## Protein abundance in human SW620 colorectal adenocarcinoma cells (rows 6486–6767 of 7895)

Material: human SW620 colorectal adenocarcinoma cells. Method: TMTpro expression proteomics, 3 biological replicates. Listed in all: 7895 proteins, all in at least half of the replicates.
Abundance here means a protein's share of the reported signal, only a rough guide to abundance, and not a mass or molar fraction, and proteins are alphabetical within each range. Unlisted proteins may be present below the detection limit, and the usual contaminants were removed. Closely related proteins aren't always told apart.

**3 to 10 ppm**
ABTB2 (Ankyrin repeat and BTB/POZ domain-containing protein 2)
AHNAK2 (Protein AHNAK2)
ALKBH8 (tRNA (carboxymethyluridine(34)-5-O)-methyltransferase ALKBH8)
ALPG (Alkaline phosphatase, germ cell type)
ANAPC13 (Anaphase-promoting complex subunit 13)
ASB3 (Ankyrin repeat and SOCS box protein 3)
B4GALT5 (Beta-1,4-galactosyltransferase 5)
CDC45 (Cell division control protein 45 homolog)
CEBPZOS (Protein CEBPZOS)
CENATAC (Centrosomal AT-AC splicing factor)
CEP126 (Centrosomal protein of 126 kDa)
CEP44 (Centrosomal protein of 44 kDa)
CHCHD5 (Coiled-coil-helix-coiled-coil-helix domain-containing protein 5)
COMMD10 (COMM domain-containing protein 10)
CRPPA (D-ribitol-5-phosphate cytidylyltransferase)
DHRS3 (Short-chain dehydrogenase/reductase 3)
DNAJB14 (DnaJ homolog subfamily B member 14)
DNAJC14 (DnaJ homolog subfamily C member 14)
ERBB3 (Receptor tyrosine-protein kinase erbB-3)
ERF (ETS domain-containing transcription factor ERF)
FAHD2B (Oxaloacetate tautomerase FAHD2B, mitochondrial)
FAM117B (Protein FAM117B)
FER (Tyrosine-protein kinase Fer)
FUNDC1 (FUN14 domain-containing protein 1)
GLIPR2 (Golgi-associated plant pathogenesis-related protein 1)
HMG20B (SWI/SNF-related matrix-associated actin-dependent regulator of chromatin subfamily E member 1-related)
HSP90AA4P (Putative heat shock protein HSP 90-alpha A4)
HSP90AB2P (Putative heat shock protein HSP 90-beta 2)
IQGAP3 (Ras GTPase-activating-like protein IQGAP3)
ITPKC (Inositol-trisphosphate 3-kinase C)
MED7 (Mediator of RNA polymerase II transcription subunit 7)
MT-ND2 (NADH-ubiquinone oxidoreductase chain 2)
NCOA2 (Nuclear receptor coactivator 2)
NGRN (Neugrin)
NKD2 (Protein naked cuticle homolog 2)
NKIRAS2 (NF-kappa-B inhibitor-interacting Ras-like protein 2)
NME4 (Nucleoside diphosphate kinase, mitochondrial)
PAN3 (PAN2-PAN3 deadenylation complex subunit PAN3)
PICK1 (PRKCA-binding protein)
POM121 (Nuclear envelope pore membrane protein POM 121)
R3HCC1L (Coiled-coil domain-containing protein R3HCC1L)
RAD51C (DNA repair protein RAD51 homolog 3)
RBPMS (RNA-binding protein with multiple splicing)
RCE1 (CAAX prenyl protease 2)
REPS2 (RalBP1-associated Eps domain-containing protein 2)
REV3L (DNA polymerase zeta catalytic subunit)
SAMD9 (Sterile alpha motif domain-containing protein 9)
SHROOM2 (Protein Shroom2)
SIT1 (Signaling threshold-regulating transmembrane adapter 1)
SIX4 (Homeobox protein SIX4)
SLC39A6 (Zinc transporter ZIP6)
SLC9A8 (Sodium/hydrogen exchanger 8)
STX2 (Syntaxin-2)
SUV39H2 (Histone-lysine N-methyltransferase SUV39H2)
SYNGR1 (Synaptogyrin-1)
TANGO2 (Transport and Golgi organization protein 2 homolog)
TMEM59 (Transmembrane protein 59)
TMEM63A (Mechanosensitive cation channel TMEM63A)
TMOD2 (Tropomodulin-2)
TRIM5 (Tripartite motif-containing protein 5)
TXNDC15 (Thioredoxin domain-containing protein 15)
UBTD2 (Ubiquitin domain-containing protein 2)
VPS37C (Vacuolar protein sorting-associated protein 37C)
WWOX (WW domain-containing oxidoreductase)
ZMYM1 (Zinc finger MYM-type protein 1)
ZMYND11 (Zinc finger MYND domain-containing protein 11)
ZNF566 (Zinc finger protein 566)

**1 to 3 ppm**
ABCC5 (ATP-binding cassette sub-family C member 5)
ADCY3 (Adenylate cyclase type 3)
AGAP1 (Arf-GAP with GTPase, ANK repeat and PH domain-containing protein 1)
AHR (Aryl hydrocarbon receptor)
ALCAM (CD166 antigen)
ALKBH1 (Nucleic acid dioxygenase ALKBH1)
AMD1 (S-adenosylmethionine decarboxylase proenzyme)
ANGEL1 (Protein angel homolog 1)
ANKIB1 (Ankyrin repeat and IBR domain-containing protein 1)
ANKRD39 (Ankyrin repeat domain-containing protein 39)
ANXA9 (Annexin A9)
AP3M2 (AP-3 complex subunit mu-2)
ARID3B (AT-rich interactive domain-containing protein 3B)
ARID4A (AT-rich interactive domain-containing protein 4A)
ASB1 (Ankyrin repeat and SOCS box protein 1)
ATG4A (Cysteine protease ATG4A)
B3GALT6 (Beta-1,3-galactosyltransferase 6)
BCKDK (Branched-chain alpha-ketoacid dehydrogenase kinase)
BCORL1 (BCL-6 corepressor-like protein 1)
BICC1 (Protein bicaudal C homolog 1)
BRMS1 (Breast cancer metastasis-suppressor 1)
BTBD1 (BTB/POZ domain-containing protein 1)
C19orf25 (UPF0449 protein C19orf25)
C2orf72 (Uncharacterized protein C2orf72)
C6orf89 (Bombesin receptor-activated protein C6orf89)
CAPN15 (Calpain-15)
CBFA2T2 (Protein CBFA2T2)
CCDC9B (Coiled-coil domain-containing protein 9B)
CCNDBP1 (Cyclin-D1-binding protein 1)
CCNL1 (Cyclin-L1)
CDH3 (Cadherin-3)
CENPM (Centromere protein M)
CEP164 (Centrosomal protein of 164 kDa)
CEP72 (Centrosomal protein of 72 kDa)
CEP78 (Centrosomal protein of 78 kDa)
CETN3 (Centrin-3)
CHD6 (Chromodomain-helicase-DNA-binding protein 6)
CIR1 (Corepressor interacting with RBPJ 1)
CLDN7 (Claudin-7)
CLSTN1 (Calsyntenin-1)
CMTM7 (CKLF-like MARVEL transmembrane domain-containing protein 7)
CNOT6 (CCR4-NOT transcription complex subunit 6)
COA8 (Cytochrome c oxidase assembly factor 8)
COP1 (E3 ubiquitin-protein ligase COP1)
CRCP (DNA-directed RNA polymerase III subunit RPC9)
DDR1 (Epithelial discoidin domain-containing receptor 1)
DENND11 (DENN domain-containing protein 11)
DMTF1 (Cyclin-D-binding Myb-like transcription factor 1)
DNAH7 (Dynein axonemal heavy chain 7)
DYNC1I1 (Cytoplasmic dynein 1 intermediate chain 1)
DYNC2I2 (Cytoplasmic dynein 2 intermediate chain 2)
ELP6 (Elongator complex protein 6)
ENTPD5 (Nucleoside diphosphate phosphatase ENTPD5)
EPB41L4B (Band 4.1-like protein 4B)
ERO1B (ERO1-like protein beta)
ESRRG (Estrogen-related receptor gamma)
ETV3 (ETS translocation variant 3)
FAM241A (Uncharacterized protein FAM241A)
FARP2 (FERM, ARHGEF and pleckstrin domain-containing protein 2)
FBRS (Probable fibrosin-1)
FBRSL1 (Fibrosin-1-like protein)
FBXL20 (F-box/LRR-repeat protein 20)
FBXL3 (F-box/LRR-repeat protein 3)
FBXO17 (F-box only protein 17)
FEM1A (Protein fem-1 homolog A)
FGD5 (FYVE, RhoGEF and PH domain-containing protein 5)
FHDC1 (FH2 domain-containing protein 1)
FIGNL1 (Fidgetin-like protein 1)
FMN1 (Formin-1)
FOSL2 (Fos-related antigen 2)
FOXRED2 (FAD-dependent oxidoreductase domain-containing protein 2)
GABPB2 (GA-binding protein subunit beta-2)
GALNT18 (Polypeptide N-acetylgalactosaminyltransferase 18)
GDAP2 (Ganglioside-induced differentiation-associated protein 2)
GEN1 (Flap endonuclease GEN homolog 1)
GGA2 (ADP-ribosylation factor-binding protein GGA2)
GNE (Bifunctional UDP-N-acetylglucosamine 2-epimerase/N-acetylmannosamine kinase)
GNPTG (N-acetylglucosamine-1-phosphotransferase subunit gamma)
GPR155 (Lysosomal cholesterol signaling protein)
GPR89A (Golgi pH regulator A)
GSTCD (Glutathione S-transferase C-terminal domain-containing protein)
GTF2H5 (General transcription factor IIH subunit 5)
GTPBP8 (GTP-binding protein 8)
HAUS2 (HAUS augmin-like complex subunit 2)
HOXB7 (Homeobox protein Hox-B7)
ICMT (Protein-S-isoprenylcysteine O-methyltransferase)
IFT122 (Intraflagellar transport protein 122 homolog)
IGFBP2 (Insulin-like growth factor-binding protein 2)
IL13RA1 (Interleukin-13 receptor subunit alpha-1)
INPP5F (Phosphatidylinositide phosphatase SAC2)
IRF6 (Interferon regulatory factor 6)
IRS1 (Insulin receptor substrate 1)
KANSL2 (KAT8 regulatory NSL complex subunit 2)
KANSL3 (KAT8 regulatory NSL complex subunit 3)
KCTD9 (BTB/POZ domain-containing protein KCTD9)
KDM4C (Lysine-specific demethylase 4C)
KIF18B (Kinesin-like protein KIF18B)
KLHL13 (Kelch-like protein 13)
KMT2C (Histone-lysine N-methyltransferase 2C)
L3MBTL2 (Lethal(3)malignant brain tumor-like protein 2)
LMBRD1 (Lysosomal cobalamin transport escort protein LMBD1)
MAF1 (Repressor of RNA polymerase III transcription MAF1 homolog)
MAFF (Transcription factor MafF)
MAML1 (Mastermind-like protein 1)
MAP2K6 (Dual specificity mitogen-activated protein kinase kinase 6)
MAST2 (Microtubule-associated serine/threonine-protein kinase 2)
MBP (Myelin basic protein)
MCFD2 (Multiple coagulation factor deficiency protein 2)
MED12L (Mediator of RNA polymerase II transcription subunit 12-like protein)
MED13L (Mediator of RNA polymerase II transcription subunit 13-like)
MEF2D (Myocyte-specific enhancer factor 2D)
METTL21A (Protein N-lysine methyltransferase METTL21A)
MICA (MHC class I polypeptide-related sequence A)
MINDY1 (Ubiquitin carboxyl-terminal hydrolase MINDY-1)
MRPS33 (Small ribosomal subunit protein mS33)
MSL1 (Male-specific lethal 1 homolog)
MT1E (Metallothionein-1E)
MTNAP1 (Mitochondrial nucleoid-associated protein 1)
MTRF1 (Peptide chain release factor 1, mitochondrial)
NAV1 (Neuron navigator 1)
NDOR1 (NADPH-dependent diflavin oxidoreductase 1)
NQO2 (Ribosyldihydronicotinamide dehydrogenase [quinone])
NUDT14 (Uridine diphosphate glucose pyrophosphatase NUDT14)
PAFAH2 (Platelet-activating factor acetylhydrolase 2, cytoplasmic)
PALM (Paralemmin-1)
PET117 (Protein PET117 homolog, mitochondrial)
PEX11B (Peroxisomal membrane protein 11B)
PGAM4 (Probable phosphoglycerate mutase 4)
PHLDA2 (Pleckstrin homology-like domain family A member 2)
PIGU (GPI-anchor transamidase component PIGU)
PIP4P2 (Type 2 phosphatidylinositol 4,5-bisphosphate 4-phosphatase)
PISD (Phosphatidylserine decarboxylase proenzyme, mitochondrial)
PKMYT1 (Membrane-associated tyrosine- and threonine-specific cdc2-inhibitory kinase)
PLEKHB2 (Pleckstrin homology domain-containing family B member 2)
PLEKHG3 (Pleckstrin homology domain-containing family G member 3)
PLLP (Plasmolipin)
PLSCR3 (Phospholipid scramblase 3)
POLM (DNA-directed DNA/RNA polymerase mu)
POLR1H (DNA-directed RNA polymerase I subunit RPA12)
POTEJ (POTE ankyrin domain family member J)
PPDPF (Pancreatic progenitor cell differentiation and proliferation factor)
PRELID3B (PRELI domain containing protein 3B)
PRMT2 (Protein arginine N-methyltransferase 2)
PXK (PX domain-containing protein kinase-like protein)
PYCARD (Apoptosis-associated speck-like protein containing a CARD)
RAPGEF2 (Rap guanine nucleotide exchange factor 2)
RAVER2 (Ribonucleoprotein PTB-binding 2)
RBBP8 (DNA endonuclease RBBP8)
RBSN (Rabenosyn-5)
REEP2 (Receptor expression-enhancing protein 2)
RFT1 (Man(5)GlcNAc(2)-PP-dolichol translocation protein RFT1)
RPS6KB2 (Ribosomal protein S6 kinase beta-2)
RTEL1 (Regulator of telomere elongation helicase 1)
SCNM1 (Sodium channel modifier 1)
SDC1 (Syndecan-1)
SELENOF (Selenoprotein F)
SENP2 (Sentrin-specific protease 2)
SH2B1 (SH2B adapter protein 1)
SH3BP5L (SH3 domain-binding protein 5-like)
SIK2 (Serine/threonine-protein kinase SIK2)
SIVA1 (Apoptosis regulatory protein Siva)
SLC18B1 (MFS-type transporter SLC18B1)
SLC25A14 (Brain mitochondrial carrier protein 1)
SLC35C1 (GDP-fucose transporter 1)
SLC38A7 (Sodium-coupled neutral amino acid transporter 7)
SLX4IP (Protein SLX4IP)
SNAP25 (Synaptosomal-associated protein 25)
SP6 (Transcription factor Sp6)
SPIN3 (Spindlin-3)
SPIRE1 (Protein spire homolog 1)
STARD4 (StAR-related lipid transfer protein 4)
STEAP2 (Metalloreductase STEAP2)
SUPT20H (Transcription factor SPT20 homolog)
TAFAZZIN (Tafazzin)
TBC1D10A (TBC1 domain family member 10A)
TBCK (TBC domain-containing protein kinase-like protein)
TCEAL3 (Transcription elongation factor A protein-like 3)
TCP11L1 (T-complex protein 11-like protein 1)
TENT4A (Terminal nucleotidyltransferase 4A)
TGFB1I1 (Transforming growth factor beta-1-induced transcript 1 protein)
TGFBR1 (TGF-beta receptor type-1)
TIMM8B (Mitochondrial import inner membrane translocase subunit Tim8 B)
TMCO3 (Transmembrane and coiled-coil domain-containing protein 3)
TMEM161B (Transmembrane protein 161B)
TMEM168 (Transmembrane protein 168)
TMEM208 (Transmembrane protein 208)
TMEM231 (Transmembrane protein 231)
TMEM256 (Transmembrane protein 256)
TMEM45B (Transmembrane protein 45B)
TMUB2 (Transmembrane and ubiquitin-like domain-containing protein 2)
TNFRSF10D (Tumor necrosis factor receptor superfamily member 10D)
TOMM40L (Mitochondrial import receptor subunit TOM40B)
TOR2A (Torsin-2A)
TOR4A (Torsin-4A)
TPCN1 (Two pore channel protein 1)
TPCN2 (Two pore channel protein 2)
TPRG1L (Tumor protein p63-regulated gene 1-like protein)
TRAPPC10 (Trafficking protein particle complex subunit 10)
TUBB1 (Tubulin beta-1 chain)
TYK2 (Non-receptor tyrosine-protein kinase TYK2)
UBXN2B (UBX domain-containing protein 2B)
WDR24 (GATOR2 complex protein WDR24)
WDR54 (WD repeat-containing protein 54)
WWC1 (Protein KIBRA)
WWC2 (Protein WWC2)
YBEY (Endoribonuclease YbeY)
ZCCHC4 (rRNA N(6)-adenosine-methyltransferase ZCCHC4)
ZFYVE21 (Zinc finger FYVE domain-containing protein 21)
ZHX1 (Zinc fingers and homeoboxes protein 1)
ZNF177 (Zinc finger protein 177)
ZNF317 (Zinc finger protein 317)
ZNF408 (Zinc finger protein 408)
ZNF41 (Zinc finger protein 41)
ZNF43 (Zinc finger protein 43)
ZNF608 (Zinc finger protein 608)